Septin7 (Septin-7), Mus musculus (entries 1 to 266 of 532)

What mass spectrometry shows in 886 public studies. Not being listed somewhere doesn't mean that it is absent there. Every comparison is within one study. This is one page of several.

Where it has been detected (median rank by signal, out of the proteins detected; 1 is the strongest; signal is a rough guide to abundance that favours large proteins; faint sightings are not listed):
thalamus	rank 78 of 5200 (2 studies, 54 to 100)
liver sinusoidal endothelial cells	rank 98 of 6500 (1 study)
prefrontal cortex	rank 100 of 5600 (4 studies, 64 to 2900)
midbrain	rank 99 of 5100 (1 study)
cardiac endothelial cells	rank 69 of 2100 (1 study)
liver endothelial cells	rank 100 of 4100 (1 study)
Purkinje cells	rank 94 of 2600 (1 study)
striatum	rank 130 of 4700 (11 studies, middle half 110 to 150)
activated splenocytes	rank 140 of 5000 (1 study)
frontal cortex	rank 130 of 4200 (3 studies, 70 to 240)
glomeruli	rank 190 of 9700 (1 study)
cultured hippocampal neurons	rank 130 of 4400 (1 study)
motor cortex	rank 93 of 2100 (1 study)
cerebral cortex	rank 140 of 4400 (16 studies, middle half 92 to 190)
mesangial cells	rank 130 of 3500 (1 study)
activated CD4+ T cells	rank 150 of 4600 (2 studies, 140 to 160)
embryo head	rank 190 of 7400 (1 study)
natural killer cells	rank 150 of 4600 (1 study)
hypothalamus	rank 140 of 3600 (8 studies, middle half 120 to 200)
glomerular endothelial cells	rank 150 of 4000 (1 study)
brain	rank 150 of 4400 (44 studies, middle half 110 to 200)
hippocampus	rank 150 of 4100 (46 studies, middle half 120 to 220)
pericytes	rank 170 of 5000 (1 study)
circle of Willis	rank 160 of 4000 (1 study)
calvarial osteoblasts	rank 190 of 4800 (1 study)
ventral tegmental area	rank 150 of 3200 (1 study)
corpus callosum	rank 190 of 5100 (2 studies, 120 to 270)
skin fibroblasts	rank 200 of 5400 (1 study)
hippocampal neurons	rank 240 of 7300 (2 studies, 140 to 350)
cerebellum	rank 170 of 3600 (11 studies, middle half 150 to 300)
blood basophils	rank 180 of 3700 (1 study)
medial prefrontal cortex	rank 150 of 2400 (1 study)
spinal cord	rank 170 of 3300 (6 studies, 120 to 230)
podocytes	rank 220 of 5500 (2 studies, 190 to 250)
cortex	rank 150 of 2500 (5 studies, 71 to 590)
kidney glomerulus	rank 290 of 8800 (1 study)
B16-F10 cells	rank 270 of 7400 (1 study)
brainstem	rank 230 of 5000 (2 studies, 210 to 240)
E0771 cells	rank 250 of 6000 (1 study)
tenocytes	rank 260 of 6200 (1 study)
naive CD4+ T cells	rank 190 of 3500 (4 studies, 160 to 250)
caudate putamen	rank 130 of 1500 (1 study)
3T3-L1 adipocytes	rank 200 of 3000 (1 study)
suprachiasmatic nucleus	rank 140 of 1500 (1 study)
peritoneal mast cells	rank 250 of 4700 (1 study)
nucleus accumbens	rank 150 of 1700 (4 studies, 96 to 160)
astrocytes	rank 300 of 6800 (2 studies, 260 to 330)
C2C12 cells	rank 280 of 6100 (2 studies, 260 to 310)
bEnd.3 cells	rank 270 of 5300 (2 studies, 270 to 280)
pluripotent stem cells	rank 320 of 7000 (1 study)
ventral mesencephalon	rank 150 of 1500 (1 study)
olfactory bulb	rank 230 of 3600 (3 studies, 120 to 980)
cortico-hippocampal neurons	rank 240 of 3800 (1 study)
thymus	rank 340 of 7800 (3 studies, 260 to 440)
NCU10K cells	rank 230 of 3600 (1 study)
dorsal root ganglion	rank 340 of 7900 (3 studies, 330 to 460)
sciatic nerve	rank 310 of 6400 (5 studies, 230 to 420)
spleen T cells	rank 230 of 3300 (1 study)
brain endothelial cells	rank 220 of 3100 (7 studies, 130 to 440)
glomerulus	rank 260 of 4200 (5 studies, 160 to 480)
medial forebrain bundle	rank 160 of 1500 (1 study)
CD8+ T cells	rank 340 of 6500 (15 studies, middle half 280 to 430)
T-cell blasts	rank 280 of 4100 (1 study)
fibroblasts	rank 350 of 6400 (2 studies, 230 to 470)
neural stem cells	rank 260 of 3600 (4 studies, 130 to 800)
small cell lung cancer cells	rank 340 of 5700 (1 study)
cortical neurons (Mus musculus with West Nile virus)	rank 310 of 4800 (1 study)
ovary	rank 380 of 6900 (2 studies, 290 to 460)
cardiac outflow tract	rank 360 of 6200 (1 study)
retina	rank 280 of 3800 (14 studies, middle half 220 to 400)
mixed forebrain culture	rank 270 of 3300 (1 study)
lymph node T cells	rank 390 of 7000 (1 study)
lung	rank 330 of 5000 (21 studies, middle half 230 to 400)
hippocampal CA pyramidal cell layer	rank 290 of 3800 (1 study)
mast cells	rank 390 of 6600 (1 study)
GT1-7 cells	rank 290 of 3700 (1 study)
cortical cultures (Mus musculus with Human alphaherpesvirus 1)	rank 310 of 4100 (1 study)
bone marrow inflammatory monocytes	rank 400 of 6700 (1 study)
embryonic fibroblasts	rank 340 of 4800 (26 studies, middle half 280 to 420)
CLU177 cells	rank 320 of 4100 (1 study)
MPC3 cells	rank 250 of 2500 (1 study)
neural retina	rank 390 of 6200 (2 studies, 320 to 460)
muscle stem cells	rank 380 of 5900 (2 studies, 110 to 660)
B cells	rank 390 of 6000 (3 studies, 340 to 610)
naive CD8+ T cells	rank 340 of 4700 (2 studies, 250 to 440)
spinal cord macrophages	rank 460 of 8400 (1 study)
osteoclasts	rank 290 of 3400 (1 study)
MutuDC cells	rank 400 of 6400 (1 study)
blood progenitor cells	rank 460 of 8300 (1 study)
primary neurons	rank 360 of 5000 (2 studies, 240 to 480)
LM3 cells	rank 390 of 5800 (1 study)
spinal cord neural stem cells	rank 380 of 5400 (1 study)
forebrain	rank 360 of 4700 (2 studies, 68 to 640)
blood myeloid cells	rank 410 of 6000 (1 study)
sublingual gland	rank 330 of 3900 (1 study)
spinal cord stem cell cultures	rank 370 of 4900 (1 study)
dentate gyrus granule cell layer	rank 320 of 3700 (1 study)
kidney medullary cells	rank 350 of 4200 (1 study)
iKras PDAC cells	rank 380 of 5100 (1 study)
CD4+ T cells	rank 420 of 6100 (9 studies, middle half 250 to 490)
cortical neurons	rank 380 of 4900 (9 studies, middle half 240 to 460)
peritoneal macrophages	rank 450 of 6800 (1 study)
MEF cells	rank 390 of 5100 (1 study)
cytotoxic T cells	rank 450 of 6600 (5 studies, 270 to 460)
spleen	rank 450 of 6600 (11 studies, middle half 340 to 610)
splenic CD4+ T cells	rank 230 of 1700 (1 study)
embryonic cerebral cortex	rank 440 of 6200 (2 studies, 390 to 490)
LLC cells	rank 420 of 5500 (1 study)
epididymal white adipose tissue	rank 380 of 4600 (4 studies, 180 to 630)
thoracic aorta	rank 380 of 4400 (2 studies, 320 to 430)
NIH-3T3 cells	rank 380 of 4600 (8 studies, middle half 360 to 460)
γδT17 cells	rank 440 of 6100 (1 study)
C2C12 myoblasts	rank 240 of 1700 (1 study)
hippocampal slice culture	rank 240 of 1800 (1 study)
T cells	rank 410 of 5100 (4 studies, 280 to 680)
induced regulatory T cells	rank 360 of 3800 (1 study)
nucleus pulposus	rank 380 of 4300 (1 study)
aorta	rank 350 of 3600 (5 studies, 130 to 710)
B16 cells	rank 450 of 5600 (1 study)
aortic root	rank 300 of 2400 (1 study)
lung tumor-derived cells	rank 260 of 1800 (1 study)
cecum	rank 400 of 4200 (1 study)
lung fibroblasts	rank 520 of 7100 (1 study)
neural progenitor cells	rank 300 of 2400 (3 studies, 250 to 660)
activated T cells	rank 300 of 2300 (1 study)
bone marrow monocytes	rank 400 of 4100 (1 study)
neuroblastoma tumor	rank 570 of 8200 (2 studies, 480 to 650)
Ba/F3 cells	rank 440 of 4900 (3 studies, 340 to 520)
peritoneal exudate cells	rank 440 of 4700 (1 study)
cortical cultures	rank 330 of 2700 (2 studies, 290 to 370)
dentate gyrus	rank 400 of 3800 (2 studies, 150 to 650)
lung tumor	rank 460 of 5000 (2 studies, 310 to 600)
cortical GFP-negative cells	rank 410 of 3900 (2 studies, 230 to 590)
reprogrammed hepatocytes	rank 410 of 3800 (1 study)
KPK cells	rank 410 of 3700 (1 study)
cancer-associated fibroblasts	rank 510 of 5500 (1 study)
primary myoblasts	rank 490 of 5000 (2 studies, 330 to 640)
visceral adipose tissue	rank 550 of 6300 (2 studies, 450 to 640)
lymph node fibroblastic reticular cells	rank 360 of 2800 (1 study)
head	rank 540 of 5800 (1 study)
gonadal white adipocytes	rank 620 of 7600 (1 study)
small intestine	rank 550 of 6000 (2 studies, 480 to 620)
subcutaneous adipose tissue	rank 560 of 6200 (2 studies, 480 to 640)
pancreatic cancer organoids	rank 510 of 5100 (1 study)
BMA3.1A7 cells	rank 540 of 5500 (1 study)
stomach	rank 660 of 7700 (3 studies, 590 to 680)
posterior presomitic mesoderm	rank 650 of 7400 (1 study)
hepatoma cells	rank 700 of 8600 (1 study)
dorsal root ganglion macrophages	rank 330 of 1900 (1 study)
cortical projection neurons	rank 290 of 1400 (1 study)
preCFU-E bone marrow progenitors	rank 510 of 4400 (1 study)
alveolar macrophages	rank 480 of 4000 (1 study)
submandibular gland	rank 480 of 3900 (1 study)
mIMCD-3 cells	rank 560 of 5100 (2 studies, 290 to 820)
Pfa1 embryonic fibroblasts	rank 340 of 1900 (1 study)
activated B cells	rank 690 of 7800 (2 studies, 510 to 870)
anterior presomitic mesoderm	rank 690 of 7500 (1 study)
IMG microglial cells	rank 700 of 7700 (2 studies, 600 to 800)
leukemia stem cells	rank 620 of 6100 (2 studies, 540 to 700)
mammary tumor cells	rank 420 of 2800 (2 studies, 300 to 540)
splenic red pulp macrophages	rank 640 of 6400 (1 study)
ML-1 cells	rank 680 of 7000 (1 study)
large intestine	rank 690 of 7300 (1 study)
preMegE bone marrow progenitors	rank 530 of 4200 (1 study)
femur	rank 640 of 6200 (1 study)
C2C12 myotubes	rank 500 of 3700 (2 studies, 420 to 580)
superior mesenteric artery	rank 400 of 2400 (1 study)
back skin	rank 500 of 3600 (1 study)
pulmonary artery smooth muscle cells	rank 390 of 2200 (1 study)
neocortex	rank 600 of 5100 (1 study)
J774A.1 cells	rank 640 of 5900 (1 study)
pre-B cells	rank 460 of 3000 (2 studies, 340 to 580)
lung adenocarcinoma cells	rank 620 of 5500 (1 study)
pancreatic epithelial cells	rank 620 of 5400 (1 study)
adipose tissue	rank 680 of 6500 (1 study)
macrophages	rank 630 of 5500 (2 studies, 570 to 680)
CGR8 cells	rank 660 of 6000 (1 study)
forepaw	rank 500 of 3500 (1 study)
bone marrow-derived dendritic cells	rank 460 of 2900 (2 studies, 430 to 500)
small mesenteric artery	rank 280 of 1100 (1 study)
alveolar type 2 cells	rank 530 of 3700 (1 study)
testis	rank 670 of 5900 (7 studies, 440 to 840)
KP-1 cells	rank 530 of 3600 (1 study)
bone marrow pro/pre-B cells	rank 560 of 4200 (1 study)
embryonic stem cells	rank 620 of 5000 (25 studies, middle half 560 to 740)
paw skin	rank 740 of 6900 (2 studies, 560 to 920)
middle cerebral artery	rank 290 of 1100 (1 study)
Hoxb8-derived macrophages	rank 650 of 5100 (2 studies, 530 to 760)
cultured microglia	rank 760 of 7000 (1 study)
BV-2 cells	rank 700 of 6000 (5 studies, 480 to 1300)
immortalized macrophages	rank 530 of 3400 (2 studies, 280 to 780)
colon	rank 530 of 3400 (11 studies, middle half 480 to 800)
spermatogonia	rank 700 of 5900 (2 studies, 450 to 950)
Pfa1 cells	rank 580 of 4100 (1 study)
cerebral microvessels	rank 440 of 2300 (1 study)
somites	rank 790 of 7500 (1 study)
spleen B cells	rank 700 of 5900 (2 studies, 690 to 720)
gonadal adipose tissue	rank 730 of 6400 (1 study)
Th17 cells	rank 620 of 4600 (2 studies, 540 to 700)
tail tendon	rank 440 of 2300 (1 study)
lineage-negative bone marrow cells	rank 580 of 4000 (1 study)
cochlea	rank 340 of 1300 (1 study)
liver-recruited macrophages	rank 640 of 4600 (1 study)
immortalized bone marrow-derived macrophages	rank 620 of 4400 (5 studies, 380 to 1800)
Neuro-2a cells	rank 560 of 3500 (3 studies, 380 to 690)
gastric epithelial cells	rank 630 of 4400 (1 study)
Th2 cells	rank 800 of 7200 (2 studies, 320 to 1300)
cortical thymic epithelial cells	rank 520 of 2900 (1 study)
Hoxb8-FL cells	rank 490 of 2600 (1 study)
diaphragm	rank 770 of 6100 (1 study)
retinal progenitor cells	rank 680 of 4700 (1 study)
germinal vesicle oocytes	rank 610 of 3800 (2 studies, 560 to 660)
aortic arch	rank 440 of 1900 (2 studies, 380 to 500)
gastruloids	rank 710 of 5000 (1 study)
marginal zone B cells	rank 700 of 4900 (1 study)
TtT/GF cells	rank 450 of 2000 (1 study)
splenic marginal zone B cells	rank 710 of 4900 (1 study)
pelvis	rank 790 of 6100 (1 study)
microglia	rank 760 of 5600 (10 studies, middle half 610 to 800)
bone marrow	rank 680 of 4400 (4 studies, 390 to 880)
forebrain excitatory neurons	rank 700 of 4700 (1 study)
forearm bone	rank 810 of 6400 (1 study)
CT26 cells	rank 470 of 2100 (1 study)
bone marrow-derived dendritic cells (Mus musculus with Murine coronavirus)	rank 520 of 2600 (1 study)
cardiomyocytes	rank 780 of 5800 (2 studies, 780 to 790)
embryonic heart ventricle	rank 230 of 500 (1 study)
kidney	rank 740 of 5100 (23 studies, middle half 710 to 1200)
muscle satellite cells	rank 540 of 2700 (1 study)
ear dermis	rank 470 of 2000 (1 study)
bone marrow-derived macrophages	rank 630 of 3500 (12 studies, middle half 530 to 780)
RAW264.7 cells	rank 750 of 4900 (5 studies, 580 to 950)
trachea	rank 380 of 1300 (1 study)
subcutaneous white adipose tissue	rank 850 of 5900 (2 studies, 750 to 940)
lens	rank 620 of 3100 (2 studies, 580 to 660)
AML cells	rank 840 of 5600 (1 study)
colon (Mus musculus with Citrobacter rodentium)	rank 770 of 4700 (1 study)
inhibitory forebrain neurons	rank 700 of 3800 (1 study)
lung neutrophils	rank 720 of 4000 (2 studies, 680 to 760)
Hoxb8 progenitor cells	rank 790 of 4800 (1 study)
hematopoietic stem cells	rank 450 of 1500 (3 studies, 400 to 580)
LSK hematopoietic stem and progenitor cells	rank 450 of 1500 (1 study)
cerebrospinal fluid	rank 620 of 2800 (1 study)
AML12 cells	rank 750 of 4100 (3 studies, 510 to 810)
bone marrow neutrophils	rank 750 of 4000 (3 studies, 420 to 960)
MIN6 cells	rank 890 of 5600 (2 studies, 640 to 1200)
monocytic MDSCs	rank 520 of 1900 (1 study)
distal colon	rank 930 of 6000 (1 study)
proximal colon	rank 930 of 5900 (1 study)
preosteoclasts	rank 910 of 5600 (1 study)
brown adipose tissue	rank 810 of 4300 (11 studies, middle half 720 to 990)
jejunum	rank 840 of 4500 (4 studies, 760 to 2800)
intestine	rank 960 of 6000 (4 studies, 720 to 1400)
hematopoietic progenitor cells	rank 1000 of 6600 (1 study)
orthotopic ovarian tumor	rank 380 of 930 (1 study)
blood plasma	rank 630 of 2400 (1 study)
back skin dermis	rank 560 of 1900 (1 study)
heart left ventricle	rank 620 of 2200 (7 studies, 390 to 930)
Y1 cells	rank 770 of 3400 (1 study)
RIL-175 cells	rank 580 of 1900 (1 study)
granulosa cells	rank 750 of 3200 (1 study)
skin	rank 680 of 2600 (3 studies, 200 to 770)
bone marrow-derived macrophages (Mus musculus with Mycobacterium avium)	rank 620 of 2100 (1 study)
saliva	rank 700 of 2700 (1 study)
intestinal epithelial cells	rank 1200 of 7300 (1 study)
pancreas	rank 1200 of 7400 (2 studies, 960 to 1400)
blastocyst	rank 920 of 4300 (4 studies, 550 to 960)